## Schizosaccharomyces pombe RNA polymerase II-associated protein rba50 (rba50) [O43088]

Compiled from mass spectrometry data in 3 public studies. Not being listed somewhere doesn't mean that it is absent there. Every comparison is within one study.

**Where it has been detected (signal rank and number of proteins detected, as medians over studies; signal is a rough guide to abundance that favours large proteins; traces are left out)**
cultured cells  rank 2200 of 3600 (1 study)

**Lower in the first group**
phosphate-free medium for 12 h vs before starvation — Schizosaccharomyces pombe whole-cell lysates — 1.4-fold
phosphate-free medium for 24 h vs before starvation — Schizosaccharomyces pombe whole-cell lysates — 1.6-fold
phosphate starvation for 12 h vs phosphate-replete medium — culture medium of Schizosaccharomyces pombe cells grown in defined synthetic medium for 12 h — 1.6-fold (n=3)